Mus musculus Dop1a (Protein DOP1A)

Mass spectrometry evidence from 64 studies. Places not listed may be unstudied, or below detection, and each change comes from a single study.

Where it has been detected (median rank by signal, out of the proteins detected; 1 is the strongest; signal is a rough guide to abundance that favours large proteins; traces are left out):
  mini-oocytes  rank 360 of 6000 (1 study)
  osteoclasts  rank 420 of 3400 (1 study)
  cortical GFP-negative cells  rank 540 of 4700 (1 study)
  full-grown oocytes  rank 1100 of 3800 (2 studies, 260 to 2000)
  midbrain  rank 1600 of 5100 (1 study)
  round spermatids  rank 2200 of 7000 (1 study)
  oocytes  rank 1700 of 3600 (4 studies, 880 to 3500)
  MIN6 cells  rank 2600 of 8300 (1 study)
  striatum  rank 2500 of 7000 (2 studies, 1600 to 3400)
  spermatocytes  rank 3100 of 7000 (1 study)
  spleen  rank 3500 of 8600 (2 studies, 2400 to 4500)
  blood progenitor cells  rank 3500 of 8300 (1 study)
  cortex  rank 3200 of 6700 (1 study)
  bone marrow-derived macrophages  rank 3700 of 8000 (2 studies, 2500 to 4900)
  cortical neurons (Mus musculus with West Nile virus)  rank 3000 of 4800 (1 study)
  colon epithelial cells  rank 3700 of 7300 (2 studies, 3500 to 3800)
  heart  rank 3000 of 4500 (1 study)
  cerebral cortex  rank 4200 of 8600 (1 study)
  testis  rank 4000 of 7800 (2 studies, 2700 to 5400)
  hippocampal neurons  rank 4100 of 8000 (1 study)
  spermatogonia  rank 4000 of 7300 (1 study)
  hippocampus  rank 4100 of 7300 (5 studies, 2900 to 4500)
  thalamus  rank 4700 of 8800 (1 study)
  primary neurons  rank 4900 of 9200 (1 study)
  lung  rank 5000 of 9700 (1 study)
  hepatoma cells  rank 4700 of 8600 (1 study)
  glomeruli  rank 5000 of 9700 (1 study)
  brain  rank 4300 of 6700 (6 studies, 2000 to 5900)
  prefrontal cortex  rank 4100 of 6200 (1 study)
  embryonic fibroblasts  rank 4500 of 7200 (2 studies, 4000 to 5000)
  kidney  rank 5300 of 9000 (2 studies, 4600 to 6100)
  liver  rank 5400 of 9200 (2 studies, 5300 to 5500)
  B16-F10 cells  rank 4900 of 7400 (1 study)
  CD8+ T cells  rank 5300 of 7900 (1 study)
  Hepa 1-6 cells  rank 5300 of 7800 (1 study)
  forebrain  rank 5300 of 7600 (1 study)
  dorsal root ganglion  rank 6100 of 8800 (2 studies, 5400 to 6800)

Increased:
  EpCAM+ colonic epithelial cells sorted from distal colon of C57BL/6 mice; wild-type C. rodentium-attached cells (6 dpi) vs uninfected: 1.4x (n=3)
  mouse embryonic fibroblasts and early iPSC colonies during reprogramming with Yamanaka factors; day 3 vs day 0 of reprogramming, CYLD-deficient: 2.1x (n=3)
  intestinal epithelial cells isolated from the colon of mice; wild-type Citrobacter rodentium infection vs uninfected: 1.3x (n=2)
  liver of male C57BL/6 mice; NPLC0393 vs no NPLC0393, both with CCl4: 1.6x (n=3)
  liver of adult male CD2F1 mice; C26 tumour-bearing cachexia vs PBS control, both vehicle-treated: 37x (n=4)
  oocytes isolated from mouse ovaries; postnatal day 5 vs day 2: 3.1x (n=6)
  right ventricle of mice; Pkp2 conditional knockout vs control: 1.5x (n=5)
  sorted male germ cells from mouse testis; zygotene vs leptotene spermatocytes: 2.9x (n=3)
  testes of adult mice; Mov10l1 conditional knockout vs littermate control: 2.5x (n=5)

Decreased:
  primary B cells from mouse lymph nodes; activated vs naive: 9.9x (n=3)
  B cells purified from lymph nodes of adult C57BL/6 mice; anti-IgM + anti-CD40 + IL-4 (40 h) vs naive: 1.9x (n=3)
  B cells purified from lymph nodes of adult C57BL/6 mice; anti-IgM + IL-4 (40 h) vs naive: 1.9x (n=3)
  blastocysts from C57BL/6J female x PWK/PhJ male mice, cultured in vitro from 8-cell embryos vs full-grown oocytes of C57BL/6J female mice; blastocyst vs full-grown oocyte: quantified only in Full-grown oocyte (n=2)
  liver of male C57BL/6 mice; CCl4 vs olive oil control: 1.5x (n=3)
  quiescent primary lung fibroblasts from mice, grown to confluence in culture; 450 mOsm/l medium vs 350 mOsm/l control, both at 37 °C: 2.6x (n=2)
  quiescent primary lung fibroblasts from mice, grown to confluence in culture; 32 °C vs 37 °C, both in 350 mOsm/l medium: 6.2x (n=2)
  cultured primary mouse mast cells; IgE, IL-4 and IL-33 vs untreated: 1.6x (n=4)
  oocyte-like cells (mini-oocytes) induced in culture from mouse embryonic stem cells vs fully grown oocytes collected from ovaries of mice; 4F mini-oocytes (day 21) vs in vivo fully grown oocytes: 1.8x (n=3)
  oocyte-like cells (mini-oocytes) induced in culture from mouse embryonic stem cells vs fully grown oocytes collected from ovaries of mice; 8F mini-oocytes (day 21) vs in vivo fully grown oocytes: 1.7x (n=3)

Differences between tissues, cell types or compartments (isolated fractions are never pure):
  Mus musculus synaptic membranes; cerebellum vs hippocampus, males: 2.1x lower (n=4)
  Mus musculus; dorsal spinal cord vs dorsal root ganglia: 1.7x higher (n=6)
  Mus musculus; kidney vs brain: 1.6x lower (n=2)

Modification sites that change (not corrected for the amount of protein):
  S1261 phosphorylation (Q8BL99): mouse 3T3-L1 adipocytes differentiated in culture; dexamethasone vs untreated, both insulin-stimulated: 3.3x higher (n=4)
  S1261 phosphorylation (Q8BL99): mouse 3T3-L1 adipocytes differentiated in culture; dexamethasone vs untreated, both unstimulated: 3.8x higher (n=4)
  T1240 phosphorylation (Q8BL99): mouse 3T3-L1 adipocytes differentiated in culture; dexamethasone vs untreated, both unstimulated: 11x higher (n=4)
  T854 phosphorylation (Q8BL99): ULK1/ULK2 double knockout mouse embryonic fibroblasts; HBSS starvation (1 h) vs fed DMEM, in ULK1-re-expressing cells: 2.7x lower (n=5)